# Saccharomyces cerevisiae STP3, Zinc finger protein STP3

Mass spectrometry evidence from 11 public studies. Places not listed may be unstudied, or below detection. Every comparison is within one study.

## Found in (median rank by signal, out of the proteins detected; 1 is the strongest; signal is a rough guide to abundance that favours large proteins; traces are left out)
* cultured cells	rank 2100 of 3700 (6 studies, 300 to 3500)

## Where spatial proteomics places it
* nucleus	yeast cells

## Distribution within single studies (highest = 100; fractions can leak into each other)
* fractions of cultured cells: 100 kDa filter retentate 100, 30 kDa filter retentate 16

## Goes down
* whole cells of Saccharomyces cerevisiae strain BY4741 | oleate vs glucose as carbon source | 3.5-fold (n=4)

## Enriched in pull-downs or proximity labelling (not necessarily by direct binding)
* streptavidin pull-downs from biotin-labelled Saccharomyces cerevisiae cells treated with rapamycin (200 ng/ml, 30 min) | TurboID-V5-Rts3 vs TurboID-V5-Envy | 2.8-fold (n=3)
* streptavidin pull-downs from biotin-labelled Saccharomyces cerevisiae cells treated with rapamycin (200 ng/ml, 30 min) | TurboID-V5-Rts3 vs NLS-TurboID-V5-Envy | 2.1-fold (n=3)

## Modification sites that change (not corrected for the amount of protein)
* S105 phosphorylation (Q05937): Saccharomyces cerevisiae wild-type cells grown in synthetic dextrose complete medium | nitrogen starvation vs exponential growth, wild type | 4.9-fold lower (n=6)
* S111 phosphorylation (Q05937): Saccharomyces cerevisiae cells grown in synthetic dextrose complete medium | rapamycin for 1 h vs untreated, in npr1 deletion cells | 3.7-fold lower (n=3)
* S111 phosphorylation (Q05937): W303 Saccharomyces cerevisiae cells synchronized in G1 with alpha factor and released | nocodazole mitotic arrest (90 min) vs early S-phase (30 min) after release from G1 | 1.5-fold higher (n=3)
* S111 phosphorylation (Q05937): Saccharomyces cerevisiae wild-type cells grown in synthetic dextrose complete medium | nitrogen starvation vs exponential growth, wild type | 3.9-fold lower (n=6)
* S121 phosphorylation (Q05937): Saccharomyces cerevisiae wild-type cells grown in synthetic dextrose complete medium | nitrogen starvation vs exponential growth, wild type | 1.5-fold higher (n=6)
* S19 phosphorylation (Q05937): Saccharomyces cerevisiae cells grown in synthetic dextrose complete medium | rapamycin for 1 h vs untreated, in npr1 deletion cells | 1.8-fold higher (n=3)
* S19 phosphorylation (Q05937): Saccharomyces cerevisiae wild-type cells grown in synthetic dextrose complete medium | nitrogen starvation vs exponential growth, wild type | 2.6-fold lower (n=6)
* S213 phosphorylation (Q05937): Saccharomyces cerevisiae cells grown in synthetic dextrose complete medium | rapamycin for 1 h vs untreated, in npr1 deletion cells | 5.3-fold higher (n=3)
* S213 phosphorylation (Q05937): Saccharomyces cerevisiae wild-type cells grown in synthetic dextrose complete medium | nitrogen starvation vs exponential growth, wild type | 4.3-fold higher (n=6)